## BT_1045 – Concanavalin A-like lectin/glucanase, Bacteroides thetaiotaomicron [Q8A8X2]

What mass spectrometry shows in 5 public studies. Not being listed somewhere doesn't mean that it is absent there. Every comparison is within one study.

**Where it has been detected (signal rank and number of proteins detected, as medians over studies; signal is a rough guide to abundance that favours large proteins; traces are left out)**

• cultured cells (Bacteroides thetaiotaomicron with Agathobacter rectalis) [no. 910 of 2000 (1 study)]
• cultured cells [no. 1100 of 2100 (2 studies, 1100 to 1200)]

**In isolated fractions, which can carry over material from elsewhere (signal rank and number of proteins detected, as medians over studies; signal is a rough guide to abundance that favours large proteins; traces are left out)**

• cultured cells, outer membrane vesicles [no. 99 of 760 (1 study)]
• cultured cells, membranes [no. 650 of 3200 (1 study)]

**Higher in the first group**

• Bacteroides thetaiotaomicron VPI-5482 cultures in minimal medium | egg-white protein vs glucose as sole carbon source | quantified only in Egg white (n=3)
• Bacteroides thetaiotaomicron VPI-5482 cultures in minimal medium | mucin vs glucose as sole carbon source | quantified only in Mucin (n=3)
• Bacteroides thetaiotaomicron VPI-5482 cultures in minimal medium | egg-white protein vs yeast protein as sole carbon source | quantified only in Egg white (n=4)
• whole cells of Bacteroides thetaiotaomicron VPI-5482 | ppGpp0 in rokA deletion vs rokA deletion alone | 1.6× (n=5)

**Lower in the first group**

• whole cells of Bacteroides thetaiotaomicron VPI-5482 | BT1221 (G6PDH) deletion vs wild type | 2.6× (n=6)